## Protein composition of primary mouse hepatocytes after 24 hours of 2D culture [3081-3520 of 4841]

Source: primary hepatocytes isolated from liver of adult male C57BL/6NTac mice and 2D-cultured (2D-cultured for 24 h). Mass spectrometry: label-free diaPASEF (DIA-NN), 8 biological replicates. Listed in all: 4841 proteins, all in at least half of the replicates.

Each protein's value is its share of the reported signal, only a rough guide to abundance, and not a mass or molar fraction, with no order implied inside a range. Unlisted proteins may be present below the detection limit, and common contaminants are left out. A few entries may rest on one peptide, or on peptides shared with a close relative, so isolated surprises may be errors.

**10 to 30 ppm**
- A2m – Alpha-2-macroglobulin-P
- Abca1 – Phospholipid-transporting ATPase ABCA1
- Abca8b – ABC-type organic anion transporter ABCA8B
- Abcf2 – ATP-binding cassette sub-family F member 2
- Abhd6 – Monoacylglycerol lipase ABHD6
- Abraxas2 – BRISC complex subunit Abraxas 2
- Acot2 – Acyl-coenzyme A thioesterase 2, mitochondrial
- Acox3 – Peroxisomal acyl-coenzyme A oxidase 3
- Acss3 – Acyl-CoA synthetase short-chain family member 3, mitochondrial
- Acyp2 – Acylphosphatase-2
- Adam10 – Disintegrin and metalloproteinase domain-containing protein 10
- Adgrl2 – Adhesion G protein-coupled receptor L2
- Adsl – Adenylosuccinate lyase
- Afg3l1 – Mitochondrial inner membrane m-AAA protease component AFG3L1
- Agfg1 – Arf-GAP domain and FG repeat-containing protein 1
- Aimp2 – Aminoacyl tRNA synthase complex-interacting multifunctional protein 2
- Akap8l – A-kinase anchor protein 8-like
- Amer2 – APC membrane recruitment protein 2
- Anapc16 – Anaphase-promoting complex subunit 16
- Angptl4 – Angiopoietin-related protein 4
- Ank3 – Ankyrin-3
- Ankfy1 – Rabankyrin-5
- Anks1a – Ankyrin repeat and SAM domain-containing protein 1A
- Ap1g1 – AP-1 complex subunit gamma-1
- Ap3b1 – AP-3 complex subunit beta-1
- Ap3d1 – AP-3 complex subunit delta-1
- Apom – Apolipoprotein M
- Arfgap3 – ADP-ribosylation factor GTPase-activating protein 3
- Arfgef2 – Brefeldin A-inhibited guanine nucleotide-exchange protein 2
- Arhgef1 – Rho guanine nucleotide exchange factor 1
- Arhgef7 – Rho guanine nucleotide exchange factor 7
- Arl6ip4 – ADP-ribosylation factor-like protein 6-interacting protein 4
- Asxl2 – Putative Polycomb group protein ASXL2
- Atg16l1 – Autophagy-related protein 16-1
- Atg2b – Autophagy-related protein 2 homolog B
- Atp13a1 – Endoplasmic reticulum transmembrane helix translocase
- Atp6v1h – V-type proton ATPase subunit H
- Aup1 – Lipid droplet-regulating VLDL assembly factor AUP1
- Bach1 – Transcription regulator protein BACH1
- Bcar1 – Breast cancer anti-estrogen resistance protein 1
- Bche – Cholinesterase
- Bloc1s5 – Biogenesis of lysosome-related organelles complex 1 subunit 5
- Borcs7 – BLOC-1-related complex subunit 7
- Brd9 – Bromodomain-containing protein 9
- Brox – BRO1 domain-containing protein BROX
- Btd – Biotinidase
- Caap1 – Caspase activity and apoptosis inhibitor 1
- Cab39 – Calcium-binding protein 39
- Camk1 – Calcium/calmodulin-dependent protein kinase type 1
- Carmil1 – F-actin-uncapping protein LRRC16A
- Casp9 – Caspase-9
- Cavin2 – Caveolae-associated protein 2
- Cbr3 – Carbonyl reductase [NADPH] 3
- Cbx5 – Chromobox protein homolog 5
- Cc2d1b – Coiled-coil and C2 domain-containing protein 1B
- Ccar2 – Cell cycle and apoptosis regulator protein 2
- Ccdc25 – Coiled-coil domain-containing protein 25
- Ccdc91 – Coiled-coil domain-containing protein 91
- Ccdc93 – Coiled-coil domain-containing protein 93
- Ccdc97 – Coiled-coil domain-containing protein 97
- Cdc14b – Dual specificity protein phosphatase CDC14B
- Cdc26 – Anaphase-promoting complex subunit CDC26
- Cdc42bpb – Serine/threonine-protein kinase MRCK beta
- Cdh4 – Cadherin-4
- Cdk9 – Cyclin-dependent kinase 9
- Ceacam2 – Cell adhesion molecule CEACAM2
- Cenpv – Centromere protein V
- Cep170b – Centrosomal protein of 170 kDa protein B
- Cfb – Complement factor B
- Cfi – Complement factor I
- Cfl2 – Cofilin-2
- Chmp2a – Charged multivesicular body protein 2a
- Ckap4 – Cytoskeleton-associated protein 4
- Clec4g – C-type lectin domain family 4 member G
- Clptm1 – Putative lipid scramblase CLPTM1
- Cmah – Cytidine monophosphate-N-acetylneuraminic acid hydroxylase
- Cmtr1 – Cap-specific mRNA (nucleoside-2'-O-)-methyltransferase 1
- Cog1 – Conserved oligomeric Golgi complex subunit 1
- Col1a2 – Collagen alpha-2(I) chain
- Col6a2 – Collagen alpha-2(VI) chain
- Colgalt1 – Procollagen galactosyltransferase 1
- Commd2 – COMM domain-containing protein 2
- Cops3 – COP9 signalosome complex subunit 3
- Cops4 – COP9 signalosome complex subunit 4
- Cotl1 – Coactosin-like protein
- Cox15 – Heme A synthase COX15
- Cpd – Carboxypeptidase D
- Cpeb2 – Cytoplasmic polyadenylation element-binding protein 2
- Cpne1 – Copine-1
- Cpsf2 – Cleavage and polyadenylation specificity factor subunit 2
- Cryzl2 – Quinone oxidoreductase-like protein 2
- Csrp2 – Cysteine and glycine-rich protein 2
- Ctla2a/Ctla2b – Protein CTLA-2-alpha
- Cux1 – Homeobox protein cut-like 1
- Daam1 – Disheveled-associated activator of morphogenesis 1
- Dcp1a – mRNA-decapping enzyme 1A
- Dctn1 – Dynactin subunit 1
- Dda1 – DET1- and DDB1-associated protein 1
- Deptor – DEP domain-containing mTOR-interacting protein
- Dhcr24 – Delta(24)-sterol reductase
- Dhodh – Dihydroorotate dehydrogenase (quinone), mitochondrial
- Dis3l2 – DIS3-like exonuclease 2
- Dkc1 – H/ACA ribonucleoprotein complex subunit DKC1
- Dmac2l – ATP synthase subunit s, mitochondrial
- Dnajc24 – DnaJ homolog subfamily C member 24
- Dnajc7 – DnaJ homolog subfamily C member 7
- Dnmt1 – DNA (cytosine-5)-methyltransferase 1
- Dpm3 – Dolichol-phosphate mannosyltransferase subunit 3
- Dpp3 – Dipeptidyl peptidase 3
- Dpy19l1 – Protein C-mannosyl-transferase DPY19L1
- Dpysl2 – Dihydropyrimidinase-related protein 2
- Dync1li2 – Cytoplasmic dynein 1 light intermediate chain 2
- E2f4 – Transcription factor E2F4
- Eef1e1 – Eukaryotic translation elongation factor 1 epsilon-1
- Efnb1 – Ephrin-B1
- Eif1ad – Probable RNA-binding protein EIF1AD
- Eif2b2 – Translation initiation factor eIF2B subunit beta
- Elf1 – ETS-related transcription factor Elf-1
- Elp5 – Elongator complex protein 5
- Eml4 – Echinoderm microtubule-associated protein-like 4
- Enpp5 – Ectonucleotide pyrophosphatase/phosphodiesterase family member 5
- Ensa – Alpha-endosulfine
- Epb41l5 – Band 4.1-like protein 5
- Erg28 – Ergosterol biosynthetic protein 28 homolog
- Exoc8 – Exocyst complex component 8
- Exosc4 – Exosome complex component RRP41
- Exosc8 – Exosome complex component RRP43
- Fads2 – Acyl-CoA 6-desaturase
- Fhit – Bis(5'-adenosyl)-triphosphatase
- Fkbp9 – Peptidyl-prolyl cis-trans isomerase FKBP9
- Flad1 – FAD synthase
- Fndc3a – Fibronectin type-III domain-containing protein 3A
- Foxk1 – Forkhead box protein K1
- Frg1 – Protein FRG1
- Fyttd1 – UAP56-interacting factor
- Gabpa – GA-binding protein alpha chain
- Gatad2b – Transcriptional repressor p66-beta
- Gng2 – Guanine nucleotide-binding protein G(I)/G(S)/G(O) subunit gamma-2
- Gprc5c – G-protein coupled receptor family C group 5 member C
- Gskip – GSK3B-interacting protein
- Gstm4 – Glutathione S-transferase Mu 4
- Gstm5 – Glutathione S-transferase Mu 5
- Gtf2b – Transcription initiation factor IIB
- Gtf2i – General transcription factor II-I
- Gvin1 – Interferon-induced very large GTPase 1
- Gyg1 – Glycogenin-1
- Habp2 – Factor VII-activating protease
- Haus8 – HAUS augmin-like complex subunit 8
- Heatr3 – HEAT repeat-containing protein 3
- Hmg20a – High mobility group protein 20A
- Hook1 – Protein Hook homolog 1
- Hs1bp3 – HCLS1-binding protein 3
- Igfbp4 – Insulin-like growth factor-binding protein 4
- Ikbke – Inhibitor of nuclear factor kappa-B kinase subunit epsilon
- Il18bp – Interleukin-18-binding protein
- Inhca – Inhibitor of carbonic anhydrase
- Ints6 – Integrator complex subunit 6
- Irf9 – Interferon regulatory factor 9
- Itga3 – Integrin alpha-3
- Itgb5 – Integrin beta-5
- Itih4 – Inter alpha-trypsin inhibitor, heavy chain 4
- Itpkc – Inositol-trisphosphate 3-kinase C
- Jmy – Junction-mediating and -regulatory protein
- Kiaa1671 – Uncharacterized protein KIAA1671
- Krtcap2 – Dolichyl-diphosphooligosaccharide--protein glycosyltransferase subunit KCP2
- Lancl1 – Glutathione S-transferase LANCL1
- Ldah – Lipid droplet-associated hydrolase
- Leng1 – Leukocyte receptor cluster member 1 homolog
- Lepr – Leptin receptor
- Llgl2 – LLGL scribble cell polarity complex component 2
- Lmbrd1 – Lysosomal cobalamin transport escort protein LMBD1
- Lpin2 – Phosphatidate phosphatase LPIN2
- Lrrc20 – Leucine-rich repeat-containing protein 20
- Lrrc57 – Leucine-rich repeat-containing protein 57
- Lrrc8d – Volume-regulated anion channel subunit LRRC8D
- Lum – Lumican
- Ly6e – Lymphocyte antigen 6E
- Lyn – Tyrosine-protein kinase Lyn
- Maip1 – m-AAA protease-interacting protein 1, mitochondrial
- Maoa – Amine oxidase [flavin-containing] A
- Map2k2 – Dual specificity mitogen-activated protein kinase kinase 2
- Mapk1 – Mitogen-activated protein kinase 1
- Med15 – Mediator of RNA polymerase II transcription subunit 15
- Med29 – Mediator of RNA polymerase II transcription subunit 29
- Metap1d – Methionine aminopeptidase 1D, mitochondrial
- Mff – Mitochondrial fission factor
- Mgmt – Methylated-DNA--protein-cysteine methyltransferase
- Mical3 – [F-actin]-monooxygenase MICAL3
- Micos13 – MICOS complex subunit MIC13
- Mipep – Mitochondrial intermediate peptidase
- Mlx – Max-like protein X
- Mmgt1 – ER membrane protein complex subunit 5
- Mob1b/Mob1a – MOB kinase activator 1B
- Mphosph6 – M-phase phosphoprotein 6
- Mpp1 – 55 kDa erythrocyte membrane protein
- Mrpl14 – Large ribosomal subunit protein uL14m
- Mrpl19 – Large ribosomal subunit protein bL19m
- Mrpl21 – Large ribosomal subunit protein bL21m
- Mrpl22 – Large ribosomal subunit protein uL22m
- Mrpl27 – Large ribosomal subunit protein bL27m
- Mrpl47 – Large ribosomal subunit protein uL29m
- Mrpl52 – Large ribosomal subunit protein mL52
- Mrpl9 – Large ribosomal subunit protein bL9m
- Mrps17 – Small ribosomal subunit protein uS17m
- Mrps2 – Small ribosomal subunit protein uS2m
- Mrps21 – Small ribosomal subunit protein bS21m
- Mrps33 – Small ribosomal subunit protein mS33
- Msi2 – RNA-binding protein Musashi homolog 2
- Mtfr1 – Mitochondrial fission regulator 1
- Mtrf1l – Peptide chain release factor 1-like, mitochondrial
- Mvk – Mevalonate kinase
- Myo1c – Unconventional myosin-Ic
- N4bp2l2 – NEDD4-binding protein 2-like 2
- Naa15 – N-alpha-acetyltransferase 15, NatA auxiliary subunit
- Naa38 – N-alpha-acetyltransferase 38, NatC auxiliary subunit
- Naf1 – H/ACA ribonucleoprotein complex non-core subunit NAF1
- Nagk – N-acetyl-D-glucosamine kinase
- Ndel1 – Nuclear distribution protein nudE-like 1
- Ndrg3 – Protein NDRG3
- Nfatc2ip – NFATC2-interacting protein
- Nfkbib – NF-kappa-B inhibitor beta
- Nfx1 – Transcriptional repressor NF-X1
- Ngly1 – Peptide-N(4)-(N-acetyl-beta-glucosaminyl)asparagine amidase
- Nhlrc2 – NHL repeat-containing protein 2
- Ninl – Ninein-like protein
- Nipsnap2 – Protein NipSnap homolog 2
- Nln – Neurolysin, mitochondrial
- Nlrx1 – NLR family member X1
- Nmnat3 – Nicotinamide/nicotinic acid mononucleotide adenylyltransferase 3
- Nmrk1 – Nicotinamide riboside kinase 1
- Nopchap1 – NOP protein chaperone 1
- Notch2 – Neurogenic locus notch homolog protein 2
- Npepl1 – Probable aminopeptidase NPEPL1
- Npepps – Puromycin-sensitive aminopeptidase
- Nsd3 – Histone-lysine N-methyltransferase NSD3
- Ntmt1 – N-terminal Xaa-Pro-Lys N-methyltransferase 1
- Nudt4 – Diphosphoinositol polyphosphate phosphohydrolase 2
- Nup107 – Nuclear pore complex protein Nup107
- Nup133 – Nuclear pore complex protein Nup133
- Nup42 – Nucleoporin NUP42
- Opa3 – Optic atrophy 3 protein homolog
- Osbp – Oxysterol-binding protein 1
- P4ha1 – Prolyl 4-hydroxylase subunit alpha-1
- Pafah2 – Platelet-activating factor acetylhydrolase 2, cytoplasmic
- Pag1 – Phosphoprotein associated with glycosphingolipid-enriched microdomains 1
- Pard6b – Partitioning defective 6 homolog beta
- Parp14 – Protein mono-ADP-ribosyltransferase PARP14
- Parp3 – Protein mono-ADP-ribosyltransferase PARP3
- Paxx – Protein PAXX
- Pcm1 – Pericentriolar material 1 protein
- Pdlim7 – PDZ and LIM domain protein 7
- Pdrg1 – p53 and DNA damage-regulated protein 1
- Pds5a – Sister chromatid cohesion protein PDS5 homolog A
- Pex10 – Peroxisome biogenesis factor 10
- Pfas – Phosphoribosylformylglycinamidine synthase
- Pfkm – ATP-dependent 6-phosphofructokinase, muscle type
- Pfkp – ATP-dependent 6-phosphofructokinase, platelet type
- Phka2 – Phosphorylase b kinase regulatory subunit alpha, liver isoform
- Phyhip – Phytanoyl-CoA hydroxylase-interacting protein
- Pik3r1 – Phosphatidylinositol 3-kinase regulatory subunit alpha
- Pik3r4 – Phosphoinositide 3-kinase regulatory subunit 4
- Pkn1 – Serine/threonine-protein kinase N1
- Plbd1 – Phospholipase B-like 1
- Plekhg3 – Pleckstrin homology domain-containing family G member 3
- Plpp3 – Phospholipid phosphatase 3
- Pnkp – Bifunctional polynucleotide phosphatase/kinase
- Pnpt1 – Polyribonucleotide nucleotidyltransferase 1, mitochondrial
- Poldip3 – Polymerase delta-interacting protein 3
- Polr1g – DNA-directed RNA polymerase I subunit RPA34
- Ppig – Peptidyl-prolyl cis-trans isomerase G
- Ppih – Peptidyl-prolyl cis-trans isomerase H
- Ppil3 – Peptidyl-prolyl cis-trans isomerase-like 3
- Ppip5k2 – Inositol hexakisphosphate and diphosphoinositol-pentakisphosphate kinase 2
- Ppp1r11 – E3 ubiquitin-protein ligase PPP1R11
- Ppp2r1b – Serine/threonine-protein phosphatase 2A 65 kDa regulatory subunit A beta isoform
- Prcp – Lysosomal Pro-X carboxypeptidase
- Prkab1 – 5'-AMP-activated protein kinase subunit beta-1
- Proser2 – Proline and serine-rich protein 2
- Prox1 – Prospero homeobox protein 1
- Prpf4 – U4/U6 small nuclear ribonucleoprotein Prp4
- Prpf6 – Pre-mRNA-processing factor 6
- Prpsap2/Prpsap1 – Phosphoribosyl pyrophosphate synthase-associated protein 2
- Prrc1 – Protein PRRC1
- Psmb7 – Proteasome subunit beta type-7
- Ptpn12 – Tyrosine-protein phosphatase non-receptor type 12
- Ptpra – Receptor-type tyrosine-protein phosphatase alpha
- Pttg1ip – Pituitary tumor-transforming gene 1 protein-interacting protein
- Purb – Transcriptional regulator protein Pur-beta
- Pwp1 – Periodic tryptophan protein 1 homolog
- Pxn – Paxillin
- Q8WUR0 – Protein C19orf12 homolog
- R3hcc1l – Coiled-coil domain-containing protein R3HCC1L
- Rab11fip1 – Rab11 family-interacting protein 1
- Rab24 – Ras-related protein Rab-24
- Rab5b – Ras-related protein Rab-5B
- Rabggta – Geranylgeranyl transferase type-2 subunit alpha
- Ranbp10 – Ran-binding protein 10
- Ranbp3 – Ran-binding protein 3
- Rap1gds1 – Rap1 GTPase-GDP dissociation stimulator 1
- Rap2a – Ras-related protein Rap-2a
- Rars2 – Probable arginine--tRNA ligase, mitochondrial
- Raver1 – Ribonucleoprotein PTB-binding 1
- Rbbp6 – E3 ubiquitin-protein ligase RBBP6
- Rbm5 – RNA-binding protein 5
- Rbm7 – RNA-binding protein 7
- Reep3 – Receptor expression-enhancing protein 3
- Retreg2 – Reticulophagy regulator 2
- Rfc4 – Replication factor C subunit 4
- Rigi – Antiviral innate immune response receptor RIG-I
- Rnaseh2a – Ribonuclease H2 subunit A
- Rnf149 – E3 ubiquitin-protein ligase RNF149
- Rnf24 – RING finger protein 24
- Rnf40/Rnf20 – E3 ubiquitin-protein ligase BRE1B
- Rpa2 – Replication protein A 32 kDa subunit
- Rps19bp1 – Active regulator of SIRT1
- Rpusd3 – Mitochondrial mRNA pseudouridine synthase Rpusd3
- Rtn4ip1 – NAD(P)H oxidoreductase RTN4IP1, mitochondrial
- Rufy3 – Protein RUFY3
- Saraf – Store-operated calcium entry-associated regulatory factor
- Sbf1 – Myotubularin-related protein 5
- Sbno1 – Protein strawberry notch homolog 1
- Scaf1 – Splicing factor, arginine/serine-rich 19
- Scyl2 – SCY1-like protein 2
- Sde2 – Splicing regulator SDE2
- Sdhaf1 – Succinate dehydrogenase assembly factor 1, mitochondrial
- Sdr42e1 – Short-chain dehydrogenase/reductase family 42E member 1
- Selenok – Selenoprotein K
- Septin10 – Septin-10
- Serinc3 – Serine incorporator 3
- Sf3a2 – Splicing factor 3A subunit 2
- Sfswap – Splicing factor, suppressor of white-apricot homolog
- Sgpp1 – Sphingosine-1-phosphate phosphatase 1
- Sh2b1 – SH2B adapter protein 1
- Sh3bgrl3 – SH3 domain-binding glutamic acid-rich-like protein 3
- Sh3glb2 – Endophilin-B2
- Shroom1 – Protein Shroom1
- Shroom3 – Protein Shroom3
- Siae – Sialate O-acetylesterase
- Sil1 – Nucleotide exchange factor SIL1
- Sin3a – Paired amphipathic helix protein Sin3a
- Sirt3 – NAD-dependent protein deacetylase sirtuin-3
- Skt – Sickle tail protein
- Slc16a10 – Monocarboxylate transporter 10
- Slc25a23 – Mitochondrial adenyl nucleotide antiporter SLC25A23
- Slc25a42 – Mitochondrial coenzyme A transporter SLC25A42
- Slc25a45 – Solute carrier family 25 member 45
- Slc33a1 – Acetyl-coenzyme A transporter 1
- Slc7a6os – Probable RNA polymerase II nuclear localization protein SLC7A6OS
- Smap – Small acidic protein
- Smarca5 – SWI/SNF-related matrix-associated actin-dependent regulator of chromatin subfamily A member 5
- Smc3 – Structural maintenance of chromosomes protein 3
- Snap47 – Synaptosomal-associated protein 47
- Snf8 – Vacuolar-sorting protein SNF8
- Snrpg – Small nuclear ribonucleoprotein G
- Snx12 – Sorting nexin-12
- Snx18 – Sorting nexin-18
- Snx27 – Sorting nexin-27
- Snx7 – Sorting nexin-7
- Spart – Spartin
- Sqle – Squalene monooxygenase
- Srgap2 – SLIT-ROBO Rho GTPase-activating protein 2
- Srpra – Signal recognition particle receptor subunit alpha
- Ssrp1 – FACT complex subunit SSRP1
- Steap3 – Metalloreductase STEAP3
- Stom – Stomatin
- Strap – Serine-threonine kinase receptor-associated protein
- Stxbp2 – Syntaxin-binding protein 2
- Stxbp3 – Syntaxin-binding protein 3
- Sugp1 – SURP and G-patch domain-containing protein 1
- Sun2 – SUN domain-containing protein 2
- Supt6h – Transcription elongation factor SPT6
- Surf1 – Surfeit locus protein 1
- Syne2 – Nesprin-2
- Synrg – Synergin gamma
- Tada3 – Transcriptional adapter 3
- Tango2 – Transport and Golgi organization 2 homolog
- Tat – Tyrosine aminotransferase
- Tatdn1 – Deoxyribonuclease TATDN1
- Tbrg4 – FAST kinase domain-containing protein 4
- Tdrd7 – Tudor domain-containing protein 7
- Tdrp – Testis development-related protein
- Tes – Testin
- Tex2 – Testis-expressed protein 2
- Timm29 – Mitochondrial import inner membrane translocase subunit Tim29
- Tm9sf1 – Transmembrane 9 superfamily member 1
- Tmem106b – Transmembrane protein 106B
- Tmem135 – Transmembrane protein 135
- Tmem214 – Transmembrane protein 214
- Tmem254 – Transmembrane protein 254
- Tmem256 – Transmembrane protein 256
- Tmem33 – Transmembrane protein 33
- Tmem43 – Transmembrane protein 43
- Tmem87a – Transmembrane protein 87A
- Tp53bp2 – Apoptosis-stimulating of p53 protein 2
- Trak1 – Trafficking kinesin-binding protein 1
- Trex1 – Three-prime repair exonuclease 1
- Trim25 – E3 ubiquitin/ISG15 ligase TRIM25
- Trim56 – E3 ubiquitin-protein ligase TRIM56
- Trip6 – Thyroid receptor-interacting protein 6
- Trmu – Mitochondrial tRNA-specific 2-thiouridylase 1
- Tsg101 – Tumor susceptibility gene 101 protein
- Tsn – Translin
- Ttc4 – Tetratricopeptide repeat protein 4
- Ttll12 – Tubulin--tyrosine ligase-like protein 12
- Tubal3 – Tubulin alpha chain-like 3
- Twsg1 – Twisted gastrulation protein homolog 1
- Uba2 – SUMO-activating enzyme subunit 2
- Ubl5 – Ubiquitin-like protein 5
- Ubr4 – E3 ubiquitin-protein ligase UBR4
- Ubr5 – E3 ubiquitin-protein ligase UBR5
- Ubxn8 – UBX domain-containing protein 8
- Umps – Uridine 5'-monophosphate synthase
- Uqcrq – Cytochrome b-c1 complex subunit 8
- Usp4 – Ubiquitin carboxyl-terminal hydrolase 4
- Utp18 – U3 small nucleolar RNA-associated protein 18 homolog
- Utp3 – Something about silencing protein 10
- Vasp – Vasodilator-stimulated phosphoprotein
- Vat1 – Synaptic vesicle membrane protein VAT-1 homolog
- Vhl – von Hippel-Lindau disease tumor suppressor
- Vmp1 – Vacuole membrane protein 1
- Vps37b – Vacuolar protein sorting-associated protein 37B
- Vps37c – Vacuolar protein sorting-associated protein 37C
- Wac – WW domain-containing adapter protein with coiled-coil
- Wasl – Actin nucleation-promoting factor WASL
- Wdr33 – pre-mRNA 3' end processing protein WDR33
- Wdr43 – WD repeat-containing protein 43
- Wdr73 – Integrator complex assembly factor WDR73
- Wdr77 – Methylosome protein WDR77
- Wipf2 – WAS/WASL-interacting protein family member 2
- Wiz – Protein Wiz
- Xaf1 – XIAP-associated factor 1
- Xrcc1 – DNA repair protein XRCC1
- Xrcc6 – X-ray repair cross-complementing protein 6
- Zc3hc1 – Zinc finger C3HC-type protein 1
- Zfp36l2/Zfp36l1 – mRNA decay activator protein ZFP36L2
- Znf143 – Zinc finger protein 143
- Znf280d – Zinc finger protein 280D
- Znf598 – E3 ubiquitin-protein ligase ZNF598
- Znfx1 – NFX1-type zinc finger-containing protein 1
- Zw10 – Centromere/kinetochore protein zw10 homolog